== CHLRE_02g145800v5 – Malate dehydrogenase in Chlamydomonas reinhardtii ==

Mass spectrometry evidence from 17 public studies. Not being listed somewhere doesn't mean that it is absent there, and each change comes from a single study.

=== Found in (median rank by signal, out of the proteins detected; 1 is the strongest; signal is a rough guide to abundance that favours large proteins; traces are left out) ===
• cultured cells: no. 460 of 2400 (14 studies, middle half 340 to 530)

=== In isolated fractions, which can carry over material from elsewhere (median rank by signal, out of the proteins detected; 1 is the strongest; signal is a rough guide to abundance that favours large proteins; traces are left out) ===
• cultured cells, mitochondria: no. 72 of 600 (1 study)
• cultured cells, lipid droplets: no. 110 of 390 (1 study)
• cultured cells, membranes: no. 230 of 1800 (1 study)
• cultured cells, thylakoids: no. 270 of 2200 (1 study)

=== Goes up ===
• very low CO2 (24 h) vs high CO2, in wild type, in Chlamydomonas reinhardtii CC-4349 cells grown photoautotrophically: 1.5-fold (n=6)
• very low CO2 (24 h) vs high CO2, in CP12 deletion mutant, in Chlamydomonas reinhardtii CC-4349 cells grown photoautotrophically: 1.6-fold (n=6)